## Sus scrofa Gamma-synuclein (SNCG)

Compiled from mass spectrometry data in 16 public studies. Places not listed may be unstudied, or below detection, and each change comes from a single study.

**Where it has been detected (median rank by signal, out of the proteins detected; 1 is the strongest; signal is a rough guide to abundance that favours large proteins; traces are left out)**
* endometrium	#440 of 5100 (1 study)
* lung	#560 of 2800 (2 studies, 520 to 590)
* skeletal muscle	#320 of 780 (1 study)
* caudate nucleus	#920 of 5100 (1 study)
* cerebral cortex	#900 of 4600 (1 study)
* blood plasma	#460 of 1000 (1 study)
* left ventricle	#1200 of 5000 (1 study)
* cecum	#1000 of 3500 (1 study)
* right ventricle	#1300 of 5000 (1 study)
* lung	#1300 of 4200 (2 studies, 1100 to 1400)
* left atrium	#1400 of 5200 (1 study)
* right atrium	#1400 of 5200 (1 study)
* lung upper lobe	#1200 of 2900 (1 study)
* lung lower lobe	#1400 of 3200 (1 study)
* longissimus dorsi muscle	#1900 of 5100 (1 study)
* peripheral blood mononuclear cells	#1500 of 2800 (1 study)
* heart left ventricle	#1900 of 3500 (1 study)
* liver	#3400 of 5600 (1 study)
* pancreas	#4300 of 6900 (1 study)

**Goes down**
* lung biopsies of anaesthetised Yorkshire pigs | endpoint after lavage and harmful ventilation vs before injury | 3.2-fold (n=2)